== HCFC2 (Host cell factor C2), Gallus gallus ==

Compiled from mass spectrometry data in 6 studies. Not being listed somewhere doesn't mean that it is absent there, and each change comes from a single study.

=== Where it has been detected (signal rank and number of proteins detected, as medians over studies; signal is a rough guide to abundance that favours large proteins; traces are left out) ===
  chondrogenic micromass culture  rank 1100 of 5900 (1 study)
  DT40 cells  rank 1600 of 6100 (1 study)
  bursa of Fabricius (Gallus gallus with Reticuloendotheliosis virus)  rank 2300 of 5600 (1 study)
  brain  rank 2600 of 6300 (1 study)
  liver  rank 2800 of 5300 (1 study)

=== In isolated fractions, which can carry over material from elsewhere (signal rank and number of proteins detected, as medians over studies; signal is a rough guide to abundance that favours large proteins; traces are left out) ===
  DT40 cells, chromatin  rank 580 of 4200 (1 study)